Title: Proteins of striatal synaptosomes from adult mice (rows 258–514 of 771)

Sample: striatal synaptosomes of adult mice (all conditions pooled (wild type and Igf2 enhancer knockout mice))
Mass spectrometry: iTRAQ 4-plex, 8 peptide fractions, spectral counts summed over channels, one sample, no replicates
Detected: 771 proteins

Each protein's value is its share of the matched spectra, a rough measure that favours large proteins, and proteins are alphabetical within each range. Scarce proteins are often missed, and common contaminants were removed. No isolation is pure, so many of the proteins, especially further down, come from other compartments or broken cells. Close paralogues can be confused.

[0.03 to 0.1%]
4-aminobutyrate aminotransferase, mitochondrial (Abat)  annotated in: mitochondrion
Phospholipid-transporting ATPase ABCA3 (Abca3)  annotated in: endosome and multivesicular body membrane
Acetylcholinesterase (Ache)  annotated in: synapse and secreted
Long-chain-fatty-acid--CoA ligase 6 (Acsl6)  annotated in: mitochondrion and peroxisome
Actin-related protein 2 (Actr2)  annotated in: cytoplasm and cytoskeleton
Actin-related protein 3 (Actr3)  annotated in: cytoplasm and cytoskeleton
Alpha-adducin (Add1)  annotated in: cytoplasm and cytoskeleton
Mitochondrial inner membrane m-AAA protease component AFG3L2 (Afg3l2)  annotated in: mitochondrion
Putative adenosylhomocysteinase 3 (Ahcyl2)  annotated in: cytoplasm and microsome
GTP:AMP phosphotransferase AK3, mitochondrial (Ak3)  annotated in: mitochondrion
Aldehyde dehydrogenase, mitochondrial (Aldh2)  annotated in: mitochondrion
Succinate-semialdehyde dehydrogenase, mitochondrial (Aldh5a1)  annotated in: mitochondrion
Amphiphysin (Amph)  annotated in: cytoplasmic vesicle and secretory vesicle
Annexin A7 (Anxa7)
AP-1 complex subunit beta-1 (Ap1b1)  annotated in: cytoplasmic vesicle and clathrin-coated vesicle membrane
AP-2 complex subunit mu (Ap2m1)  annotated in: cell membrane and membrane
MICOS complex subunit Mic26 (Apoo)  annotated in: mitochondrion and endoplasmic reticulum
ADP-ribosylation factor 1 (Arf1/Arf3)  annotated in: Golgi and synapse
Rho GTPase-activating protein 21 (Arhgap21)  annotated in: Golgi and cell junction
Rho guanine nucleotide exchange factor 2 (Arhgef2)  annotated in: cytoplasm and cytoskeleton
Actin-related protein 2/3 complex subunit 2 (Arpc2)  annotated in: cytoplasm and cytoskeleton
Endoplasmic reticulum transmembrane helix translocase (Atp13a1)  annotated in: endoplasmic reticulum
Sodium/potassium-transporting ATPase subunit beta-2 (Atp1b2)  annotated in: cell membrane
Plasma membrane calcium-transporting ATPase 4 (Atp2b4)  annotated in: membrane and cell projection
ATP synthase F(0) complex subunit k, mitochondrial (Atp5mk)  annotated in: mitochondrion
Phospholipid-transporting ATPase IA (Atp8a1)  annotated in: cytoplasmic vesicle and secretory vesicle
Methylglutaconyl-CoA hydratase, mitochondrial (Auh)  annotated in: mitochondrion
Brevican core protein (Bcan)  annotated in: secreted and extracellular space
Bcl-2-like protein 13 (Bcl2l13)  annotated in: mitochondrion
D-beta-hydroxybutyrate dehydrogenase, mitochondrial (Bdh1)  annotated in: mitochondrion
Myc box-dependent-interacting protein 1 (Bin1)  annotated in: nucleus and cytoplasm
Phospholipid transfer protein C2CD2L (C2cd2l)  annotated in: endoplasmic reticulum and cell membrane
Voltage-dependent P/Q-type calcium channel subunit alpha-1A (Cacna1a)  annotated in: cell membrane
Voltage-dependent L-type calcium channel subunit beta-4 (Cacnb4)
Calreticulin (Calr)  annotated in: endoplasmic reticulum and cytoplasm
Calcium/calmodulin-dependent protein kinase kinase 2 (Camkk2)  annotated in: nucleus and cytoplasm
Calmodulin-regulated spectrin-associated protein 3 (Camsap3)  annotated in: cytoplasm and cytoskeleton
Cullin-associated NEDD8-dissociated protein 1 (Cand1)  annotated in: cytoplasm and nucleus
Calnexin (Canx)  annotated in: endoplasmic reticulum and mitochondrion
F-actin-capping protein subunit alpha-2 (Capza2)
Caskin-1 (Caskin1)  annotated in: cytoplasm
T-complex protein 1 subunit beta (Cct2)  annotated in: cytoplasm
T-complex protein 1 subunit delta (Cct4)  annotated in: cytoplasm and melanosome
T-complex protein 1 subunit eta (Cct7)  annotated in: cytoplasm
T-complex protein 1 subunit theta (Cct8)  annotated in: cytoplasm and cytoskeleton
Cadherin-13 (Cdh13)  annotated in: cell membrane and cytoplasm
Phosphatidate cytidylyltransferase 2 (Cds2)  annotated in: endoplasmic reticulum
MICOS complex subunit Mic25 (Chchd6)  annotated in: mitochondrion
ATP-dependent Clp protease proteolytic subunit, mitochondrial (Clpp)  annotated in: mitochondrion
Clathrin light chain B (Cltb)  annotated in: cytoplasmic vesicle membrane and membrane
Clusterin (Clu)  annotated in: secreted and nucleus
Coronin-1A (Coro1a)  annotated in: cytoplasm and cytoskeleton
Cytochrome c oxidase subunit 6C (Cox6c)  annotated in: mitochondrion
Cytochrome c oxidase subunit 7A2-like, mitochondrial (Cox7a2l)  annotated in: mitochondrion
Copine-5 (Cpne5)  annotated in: perikaryon and cell projection
Copine-7 (Cpne7)  annotated in: cytoplasm and nucleus
Chondroitin sulfate proteoglycan 5 (Cspg5)  annotated in: cell membrane and synaptic cell membrane
Cystatin-C (Cst3)  annotated in: secreted
Cytochrome b5 (Cyb5a)  annotated in: endoplasmic reticulum and microsome membrane
Cytoplasmic FMR1-interacting protein 2 (Cyfip2)  annotated in: cytoplasm and nucleus
Dynactin subunit 1 (Dctn1)  annotated in: cytoplasm and cytoskeleton
Dynactin subunit 2 (Dctn2)  annotated in: cytoplasm and cytoskeleton
N(G),N(G)-dimethylarginine dimethylaminohydrolase 1 (Ddah1)
Dehydrogenase/reductase SDR family member 1 (Dhrs1)  annotated in: endoplasmic reticulum
GTP-binding protein Di-Ras2 (Diras2)  annotated in: cell membrane
Disks large homolog 3 (Dlg3)
DnaJ homolog subfamily C member 5 (Dnajc5)  annotated in: cytoplasm and cytosol
Dynamin-1-like protein (Dnm1l)  annotated in: cytoplasm and cytosol
Dynamin-3 (Dnm3)  annotated in: cytoplasm and cytoskeleton
Inactive dipeptidyl peptidase 10 (Dpp10)  annotated in: cell membrane
Cytoplasmic dynein 1 intermediate chain 2 (Dync1i2)  annotated in: cytoplasm and cytoskeleton
Enoyl-CoA hydratase, mitochondrial (Echs1)  annotated in: mitochondrion
Eukaryotic translation initiation factor 4H (Eif4h)  annotated in: cytoplasm and perinuclear region
Ephrin type-A receptor 4 (Epha4)  annotated in: cell membrane and cell projection
ERC protein 2 (Erc2)  annotated in: cytoplasm and synapse
Electron transfer flavoprotein subunit alpha, mitochondrial (Etfa)  annotated in: mitochondrion
Electron transfer flavoprotein subunit beta (Etfb)  annotated in: mitochondrion
Electron transfer flavoprotein-ubiquinone oxidoreductase, mitochondrial (Etfdh)  annotated in: mitochondrion
Protein FAM131B (Fam131b)
Peptidyl-prolyl cis-trans isomerase FKBP1A (Fkbp1a)  annotated in: cytoplasm and cytosol
Flotillin-1 (Flot1)  annotated in: cell membrane and endosome
Flotillin-2 (Flot2)  annotated in: cell membrane and membrane
Gamma-aminobutyric acid receptor subunit alpha-1 (Gabra1)  annotated in: postsynaptic cell membrane and cell membrane
Glycerol kinase (Gk)  annotated in: mitochondrion and nucleus
Guanine nucleotide-binding protein subunit alpha-13 (Gna13)  annotated in: membrane and melanosome
Guanine nucleotide-binding protein G(i) subunit alpha-1 (Gnai1)  annotated in: nucleus and cytoplasm
Guanine nucleotide-binding protein G(olf) subunit alpha (Gnal)  annotated in: cell membrane
Guanine nucleotide-binding protein G(q) subunit alpha (Gnaq)  annotated in: cell membrane and Golgi
Guanine nucleotide-binding protein G(I)/G(S)/G(O) subunit gamma-3 (Gng3)  annotated in: cell membrane
Neuronal membrane glycoprotein M6-a (Gpm6a)  annotated in: cell membrane and cell projection
Growth factor receptor-bound protein 2 (Grb2)  annotated in: nucleus and cytoplasm
Trifunctional enzyme subunit alpha, mitochondrial (Hadha)  annotated in: mitochondrion
3-hydroxyisobutyrate dehydrogenase, mitochondrial (Hibadh)  annotated in: mitochondrion
Neuron-specific calcium-binding protein hippocalcin (Hpca)  annotated in: cytoplasm and cytosol
GTPase HRas (Hras)  annotated in: cell membrane and Golgi
Inactive hydroxysteroid dehydrogenase-like protein 1 (Hsdl1)  annotated in: mitochondrion
Heat shock 70 kDa protein 4L (Hspa4l)  annotated in: cytoplasm and nucleus
Heat shock protein 105 kDa (Hsph1)  annotated in: cytoplasm and nucleus
Intercellular adhesion molecule 5 (Icam5)  annotated in: membrane
Cytosol aminopeptidase (Lap3)  annotated in: cytoplasm
LIM and SH3 domain protein 1 (Lasp1)  annotated in: cytoplasm and cell cortex
L-lactate dehydrogenase A chain (Ldha)  annotated in: cytoplasm
L-lactate dehydrogenase B chain (Ldhb)  annotated in: cytoplasm and mitochondrion
Mitochondrial proton/calcium exchanger protein (Letm1)  annotated in: mitochondrion
Leucine-rich glioma-inactivated protein 1 (Lgi1)  annotated in: secreted and synapse
Protein lin-7 homolog A (Lin7a)  annotated in: cell membrane and basolateral cell membrane
Lon protease homolog, mitochondrial (Lonp1)  annotated in: mitochondrion
Amine oxidase [flavin-containing] A (Maoa)  annotated in: mitochondrion
Amine oxidase [flavin-containing] B (Maob)  annotated in: mitochondrion
NAD-dependent malic enzyme, mitochondrial (Me2)  annotated in: mitochondrion
Mitofusin-2 (Mfn2)  annotated in: mitochondrion
MAGUK p55 subfamily member 2 (Mpp2)  annotated in: cell projection and dendrite
Mitochondrial carrier homolog 1 (Mtch1)  annotated in: mitochondrion
Microtubule cross-linking factor 3 (Mtcl3)  annotated in: membrane
Cytochrome c oxidase subunit 2 (Mtco2)  annotated in: mitochondrion
Monofunctional C1-tetrahydrofolate synthase, mitochondrial (Mthfd1l)  annotated in: mitochondrion
Myosin-14 (Myh14)
Myosin-9 (Myh9)  annotated in: cytoplasm and cytoskeleton
Alpha-soluble NSF attachment protein (Napa)  annotated in: cell membrane
Neurobeachin (Nbea)  annotated in: membrane and endomembrane system
Neural cell adhesion molecule 2 (Ncam2)  annotated in: cell membrane
Nuclear distribution protein nudE-like 1 (Ndel1)  annotated in: cytoplasm and cytoskeleton
NADH dehydrogenase [ubiquinone] 1 alpha subcomplex subunit 10, mitochondrial (Ndufa10)  annotated in: mitochondrion
NADH dehydrogenase [ubiquinone] 1 alpha subcomplex subunit 12 (Ndufa12)  annotated in: mitochondrion
NADH dehydrogenase [ubiquinone] 1 alpha subcomplex subunit 9, mitochondrial (Ndufa9)  annotated in: mitochondrion
NADH dehydrogenase [ubiquinone] 1 beta subcomplex subunit 4 (Ndufb4)  annotated in: mitochondrion
NADH dehydrogenase [ubiquinone] 1 beta subcomplex subunit 8, mitochondrial (Ndufb8)  annotated in: mitochondrion
NADH dehydrogenase [ubiquinone] 1 beta subcomplex subunit 9 (Ndufb9)  annotated in: mitochondrion
NADH dehydrogenase [ubiquinone] iron-sulfur protein 3, mitochondrial (Ndufs3)  annotated in: mitochondrion
NADH dehydrogenase [ubiquinone] iron-sulfur protein 6, mitochondrial (Ndufs6)  annotated in: mitochondrion
NADH dehydrogenase [ubiquinone] iron-sulfur protein 7, mitochondrial (Ndufs7)  annotated in: mitochondrion
LIM zinc-binding domain-containing Nebulette (Nebl)  annotated in: cytoplasm
Na(+)/H(+) exchange regulatory cofactor NHE-RF1 (Nherf1)  annotated in: cytoplasm and apical cell membrane
Protein NipSnap homolog 1 (Nipsnap1)  annotated in: mitochondrion
Neuroligin-3 (Nlgn3)  annotated in: cell membrane and synapse
IQ motif and SEC7 domain-containing protein 2 isoform 1 (NP_001108136.1)
dihydropyrimidinase-related protein 1 isoform 1 (NP_001129530.1)
dipeptidyl aminopeptidase-like protein 6 isoform 1 (NP_001129532.1)
tropomyosin alpha-1 chain isoform Tpm1.13 (NP_001157726.1)
COP9 signalosome complex subunit 1 isoform 2 (NP_001171345.1)
sodium-driven chloride bicarbonate exchanger isoform 6 (NP_001229311.1)
dihydropyrimidinase-related protein 3 CRMP4b (NP_001278384.1)
alpha-actinin-1 isoform 2 (NP_001333598.1)
limbic system-associated membrane protein isoform 2 precursor (NP_001334165.1)
septin-8 isoform 4 (NP_001334425.1)
tyrosine-protein phosphatase non-receptor type substrate 1 isoform 6 (NP_001342089.1)
voltage-dependent L-type calcium channel subunit beta-3 isoform 4 (NP_001343472.1)
serine/threonine-protein kinase DCLK1 isoform 8 (NP_001344395.1)
neuronal-specific septin-3 isoform 2 (NP_001345766.1)
CLIP-associating protein 1 isoform 20 (NP_001346274.1)
alpha-actinin-4 isoform 3 (NP_001347478.1)
endophilin-B2 isoform 5 (NP_001349817.1)
protein NipSnap homolog 2 (NP_032121.3)
neural cell adhesion molecule L1 precursor (NP_032504.3)
NAD(P) transhydrogenase, mitochondrial isoform 1 precursor (NP_032736.2)
cAMP-dependent protein kinase type II-alpha regulatory subunit (NP_032950.1)
voltage-dependent R-type calcium channel subunit alpha-1E (NP_033912.2)
OX-2 membrane glycoprotein isoform 1 precursor (NP_034948.3)
dihydropyrimidinase-related protein 4 (NP_036123.3)
spectrin beta chain, erythrocytic (NP_038703.3)
3-hydroxyacyl-CoA dehydrogenase type-2 (NP_058043.3)
EF-hand domain-containing protein D2 (NP_080270.2)
cytochrome b-c1 complex subunit 7 (NP_080495.1)
uncharacterized protein KIAA1211-like homolog (NP_082372.1)
voltage-dependent calcium channel gamma-8 subunit (NP_573453.2)
ras-related protein Rab-15 isoform 1 (NP_598811.3)
opioid-binding protein/cell adhesion molecule precursor (NP_808574.2)
Neuronal cell adhesion molecule (Nrcam)  annotated in: cell membrane and cell projection
Neurotrimin (Ntm)  annotated in: cell membrane
UDP-N-acetylglucosamine--peptide N-acetylglucosaminyltransferase 110 kDa subunit (Ogt)  annotated in: cytoplasm and nucleus
Oligodendrocyte-myelin glycoprotein (Omg)  annotated in: cell membrane
Oxysterol-binding protein-related protein 8 (Osbpl8)  annotated in: endoplasmic reticulum and nucleus
Ubiquitin thioesterase OTUB1 (Otub1)  annotated in: cytoplasm
Programmed cell death 6-interacting protein (Pdcd6ip)  annotated in: cytoplasm and cytosol
cGMP-dependent 3',5'-cyclic phosphodiesterase (Pde2a)  annotated in: cytoplasm and mitochondrion
Pyruvate dehydrogenase protein X component, mitochondrial (Pdhx)  annotated in: mitochondrion
Protein disulfide-isomerase A6 (Pdia6)  annotated in: endoplasmic reticulum and cell membrane
Phosphatidylethanolamine-binding protein 1 (Pebp1)  annotated in: cytoplasm
ATP-dependent 6-phosphofructokinase, liver type (Pfkl)  annotated in: cytoplasm
Serine/threonine-protein phosphatase PGAM5, mitochondrial (Pgam5)  annotated in: mitochondrion
Phosphoglycerate kinase 1 (Pgk1)  annotated in: cytoplasm and cytosol
D-3-phosphoglycerate dehydrogenase (Phgdh)
Phosphatidylinositol 4-kinase alpha (Pi4ka)  annotated in: cytoplasm and cell membrane
Phospholipid phosphatase-related protein type 3 (Plppr3)  annotated in: membrane
Phospholipid phosphatase-related protein type 4 (Plppr4)  annotated in: postsynaptic density membrane
Liprin-alpha-3 (Ppfia3)  annotated in: cytoplasm and cytoplasmic vesicle
Protein phosphatase 1 regulatory subunit 7 (Ppp1r7)  annotated in: nucleus
Serine/threonine-protein phosphatase 2A 65 kDa regulatory subunit A alpha isoform (Ppp2r1a)  annotated in: cytoplasm and nucleus
Peroxiredoxin-1 (Prdx1)  annotated in: cytoplasm
Peroxiredoxin-2 (Prdx2)  annotated in: cytoplasm
Peroxiredoxin-5, mitochondrial (Prdx5)  annotated in: mitochondrion and cytoplasm
Peroxiredoxin-6 (Prdx6)  annotated in: cytoplasm and lysosome
Protein kinase C beta type (Prkcb)  annotated in: cytoplasm and nucleus
Ras-related protein Rab-11B (Rab11b/Rab11a)  annotated in: recycling endosome membrane and cytoplasmic vesicle
Ras-related protein Rab-2A (Rab2a)  annotated in: endoplasmic reticulum and melanosome
Ras-related protein Rab-3D (Rab3d)  annotated in: cell membrane
Ras-related protein Rab-6A (Rab6a)  annotated in: Golgi and cytoplasmic vesicle
Ras-related protein Rab-7a (Rab7a)  annotated in: cytoplasmic vesicle and phagosome membrane
Ras-related protein Ral-A (Rala)  annotated in: cell membrane and cleavage furrow
Ras-related protein Rap-2b (Rap2b/Rap2a/Rap2c)  annotated in: recycling endosome membrane
Rap guanine nucleotide exchange factor 4 (Rapgef4)  annotated in: cytoplasm and membrane
Regulator of G-protein signaling 9 (Rgs9)  annotated in: membrane
2-iminobutanoate/2-iminopropanoate deaminase (Rida)  annotated in: cytoplasm and nucleus
RING finger protein 214 (Rnf214)
Dolichyl-diphosphooligosaccharide--protein glycosyltransferase subunit 1 (Rpn1)  annotated in: endoplasmic reticulum
Reticulon-4 (Rtn4)  annotated in: endoplasmic reticulum and cell membrane
Sorting and assembly machinery component 50 homolog (Samm50)  annotated in: mitochondrion and cytoplasm
Secretory carrier-associated membrane protein 1 (Scamp1)  annotated in: Golgi and recycling endosome membrane
Secretory carrier-associated membrane protein 5 (Scamp5)  annotated in: cell membrane and Golgi
Saccharopine dehydrogenase-like oxidoreductase (Sccpdh)
Sodium channel protein type 2 subunit alpha (Scn2a)  annotated in: cell membrane
Secernin-1 (Scrn1)  annotated in: cytoplasm
Succinate dehydrogenase [ubiquinone] iron-sulfur subunit, mitochondrial (Sdhb)  annotated in: mitochondrion
Vesicle-trafficking protein SEC22b (Sec22b)  annotated in: endoplasmic reticulum and Golgi
Sideroflexin-5 (Sfxn5)  annotated in: mitochondrion
SH3 and multiple ankyrin repeat domains protein 2 (Shank2)  annotated in: apical cell membrane and cytoplasm
Protein shisa-7 (Shisa7)  annotated in: postsynaptic density membrane
Mitochondrial glutamate carrier 1 (Slc25a22)  annotated in: mitochondrion
Proton myo-inositol cotransporter (Slc2a13)  annotated in: cell membrane
Solute carrier family 2, facilitated glucose transporter member 3 (Slc2a3)  annotated in: cell membrane and perikaryon
Sodium-dependent neutral amino acid transporter SLC6A17 (Slc6a17)  annotated in: cytoplasmic vesicle and secretory vesicle
Sodium-dependent dopamine transporter (Slc6a3)  annotated in: cell membrane and cell projection
Large neutral amino acids transporter small subunit 1 (Slc7a5)  annotated in: apical cell membrane and cell membrane
Sodium/hydrogen exchanger 6 (Slc9a6)  annotated in: endosome membrane and recycling endosome membrane
Sarcolemmal membrane-associated protein (Slmap)  annotated in: cell membrane and sarcolemma
Beta-synuclein (Sncb)  annotated in: cytoplasm
SLIT-ROBO Rho GTPase-activating protein 3 (Srgap3)
Protein stum homolog (Stum)  annotated in: membrane
Syntaxin-binding protein 3 (Stxbp3)  annotated in: cytoplasm and cytosol
Succinate--CoA ligase [ADP/GDP-forming] subunit alpha, mitochondrial (Suclg1)  annotated in: mitochondrion
Tudor and KH domain-containing protein (Tdrkh)  annotated in: cytoplasm and mitochondrion
Mitochondrial import inner membrane translocase subunit TIM44 (Timm44)  annotated in: mitochondrion
Tight junction protein 1 (Tjp1)  annotated in: cell membrane and cell junction
Talin-2 (Tln2)  annotated in: cytoplasm and cell junction
Tropomodulin-2 (Tmod2)  annotated in: cytoplasm and cytoskeleton
Thioredoxin-related transmembrane protein 4 (Tmx4)  annotated in: nucleus and endoplasmic reticulum
Mitochondrial import receptor subunit TOM22 homolog (Tomm22)  annotated in: mitochondrion
Mitochondrial import receptor subunit TOM34 (Tomm34)  annotated in: cytoplasm and mitochondrion
Triosephosphate isomerase (Tpi1)  annotated in: cytoplasm
Tubulin polymerization-promoting protein (Tppp)  annotated in: Golgi and cytoplasm
Triple functional domain protein (Trio)  annotated in: cytoplasm and cell projection
Tubulin beta-3 chain (Tubb3)  annotated in: cytoplasm and cytoskeleton
Tubulin beta-5 chain (Tubb5)  annotated in: cytoplasm and cytoskeleton
Ubiquitin-like modifier-activating enzyme 1 (Uba1)  annotated in: cytoplasm and mitochondrion
Ubiquitin carboxyl-terminal hydrolase 14 (Usp14)  annotated in: cytoplasm and cell membrane
Vacuolar protein sorting-associated protein 35 (Vps35)  annotated in: cytoplasm and membrane
mitochondrial fission factor isoform X1 (XP_006496619.1)
AP2 associated kinase 1 isoform X2 (XP_006506255.1)
arf-GAP with GTPase, ANK repeat and PH domain-containing protein 2 isoform X1 (XP_006513620.1)
calcium-dependent secretion activator 1 isoform X1 (XP_006518087.1)
calcium/calmodulin-dependent protein kinase type II subunit gamma isoform X1 (XP_006518551.1)
protocadherin-1 isoform X3 (XP_006526387.1)
UPF0606 protein KIAA1549L homolog isoform X1 (XP_011237828.1)
sorbin and SH3 domain-containing protein 1 isoform X2 (XP_011245474.1)
disks large-associated protein 2 isoform X1 (XP_017168274.1)
gephyrin isoform X11 (XP_017170565.1)
citron Rho-interacting kinase isoform X12 (XP_017176129.1)